== cia30 (Complex I intermediate-associated protein 30, mitochondrial) in Neurospora crassa [O42636] ==

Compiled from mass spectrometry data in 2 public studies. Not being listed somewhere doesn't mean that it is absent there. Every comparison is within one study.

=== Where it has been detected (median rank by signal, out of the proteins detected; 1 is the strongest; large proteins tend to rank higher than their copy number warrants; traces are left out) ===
conidia  rank 1900 of 3600 (1 study)
mycelium  rank 2000 of 3600 (1 study)
cultured cells  rank 2500 of 3600 (1 study)